PER34 (Peroxidase 34) in Arabidopsis thaliana

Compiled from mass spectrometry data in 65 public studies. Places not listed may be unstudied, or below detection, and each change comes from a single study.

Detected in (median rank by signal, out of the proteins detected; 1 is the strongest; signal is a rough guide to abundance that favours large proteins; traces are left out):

leaf trichomes: no. 53 of 940 (1 study)
root: no. 220 of 4800 (7 studies, 18 to 420)
leaf epidermis (Arabidopsis thaliana with Fusarium graminearum): no. 190 of 3600 (1 study)
leaf epidermis: no. 230 of 3700 (1 study)
leaf: no. 320 of 2500 (15 studies, middle half 210 to 420)
seedling: no. 490 of 3800 (17 studies, middle half 260 to 710)
seedling (Arabidopsis thaliana with Actinacidiphila bryophytorum): no. 420 of 2400 (1 study)
whole plant: no. 610 of 4600 (5 studies, 160 to 1500)
seedling (Arabidopsis thaliana with Actinacidiphila cocklensis): no. 440 of 2400 (1 study)
cell suspension culture: no. 640 of 4800 (1 study)
shoot: no. 640 of 4100 (6 studies, 82 to 1100)
dry seed: no. 600 of 2800 (1 study)
rosette: no. 880 of 3800 (3 studies, 740 to 1300)
phyllosphere (Methylobacterium extorquens with Arabidopsis thaliana): no. 950 of 2200 (1 study)
mature pollen: no. 1400 of 3700 (1 study)
seed: no. 2800 of 7800 (1 study)

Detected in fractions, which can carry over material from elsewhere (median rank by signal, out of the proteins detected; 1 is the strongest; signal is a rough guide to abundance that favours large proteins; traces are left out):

seedling-fungus co-culture, culture medium (Arabidopsis thaliana with Trichoderma harzianum): no. 4 of 560 (1 study)
leaf apoplast, apoplastic fluid (Arabidopsis thaliana with Albugo laibachii): no. 32 of 2000 (1 study)
leaf apoplast, apoplastic fluid (Arabidopsis thaliana with Albugo candida): no. 45 of 2000 (1 study)
seedling, culture medium: no. 72 of 950 (2 studies, 1 to 140)
hypocotyl, cytosol: no. 170 of 2900 (1 study)
rosette, apoplast: no. 95 of 820 (1 study)
leaf apoplast, apoplastic fluid: no. 200 of 1400 (2 studies, 110 to 280)
leaf, apoplastic fluid: no. 220 of 1300 (1 study)
leaf, membranes: no. 350 of 2000 (2 studies, 330 to 370)

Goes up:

combined high light and chilling stress (72 h) vs control conditions, in Col-0 — rosette leaves of Arabidopsis thaliana Col-0 plants — 2.2-fold (n=3)
hypk-1 mutant vs wild type — leaves of Arabidopsis thaliana plants — 2-fold (n=3)
hypk-3 mutant vs wild type — leaves of Arabidopsis thaliana plants — 2.4-fold (n=3)
amiNAA10 knockdown vs wild type — leaves of Arabidopsis thaliana — 2.3-fold (n=3)
pNHP1 line vs wild type — leaves of 28-day-old Arabidopsis thaliana plants — 3.5-fold (n=3)
pNHP2 line vs wild type — leaves of 28-day-old Arabidopsis thaliana plants — 4-fold (n=3)
8 h high light vs normal light — leaves of 5-week-old Arabidopsis thaliana Col-0 plants — 1.9-fold (n=4)
Albugo candida Nc2 infection (10 days) vs uninfected — apoplastic fluid from leaves of Arabidopsis thaliana — 3.6-fold (n=3)
150 mM NaCl (24 h) vs control medium — roots of 21-day-old Arabidopsis thaliana Col-0 seedlings — 1.9-fold (n=3)
cold acclimation vs non-acclimated — apoplastic cell wall-associated proteins extracted with CaCl2 from rosettes of Arabidopsis thaliana accession Col-0 — 1.6-fold (n=4)
heterozygous uS10c deletion vs wild type — 3-day-old Arabidopsis thaliana seedlings — 1.8-fold (n=3)
snap33-1 mutant vs wild type — 12-day-old Arabidopsis thaliana seedlings — 3.7-fold (n=3)
lincomycin vs untreated, in Col-0 — 6-day-old Arabidopsis thaliana Col-0 seedlings — 2.5-fold (n=3)
lincomycin vs untreated, in gun1-102 mutant — 6-day-old Arabidopsis thaliana gun1-102 mutant seedlings — 2.4-fold (n=3)
var1-1 mutant vs wild type, under cold stress at 12 °C — whole Arabidopsis thaliana plants — 7-fold (n=3)
proUBQ10::sfGFP-MfnG (OMY-producing) vs wild type — shoots of 14-day-old Arabidopsis thaliana seedlings grown on MS Gelzan plates — 1.9-fold (n=3)
light-grown vs dark-grown — Arabidopsis thaliana cell suspension cultures — 2.6-fold (n=4)
carbon starvation vs control with carbon — Arabidopsis thaliana Col-0 plants — 1.7-fold (n=4)

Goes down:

imbibed (48 h) vs after-ripened seeds, monosomal fraction — seeds of Arabidopsis thaliana accession Cvi-0 — 11-fold (n=3)
nitrogen starvation vs control with nitrogen — Arabidopsis thaliana Col-0 plants — 2.1-fold (n=4)
nitrogen starvation vs control with nitrogen, in atg5 knockout — Arabidopsis thaliana plants — 2-fold (n=4)
nitrogen starvation vs control with nitrogen, in atg7 knockout — Arabidopsis thaliana plants — 2-fold (n=4)
nitrogen starvation vs control with nitrogen, in atg8 nine-gene mutant — Arabidopsis thaliana plants — 2.5-fold (n=4)

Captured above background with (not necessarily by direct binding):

histone H2B-TurboID pull-down vs nuclear TurboID-YFP control — biotin-labelled streptavidin pull-downs from transgenic Arabidopsis thaliana seedlings expressing nuclear TurboID-YFP — 5.8-fold (n=3)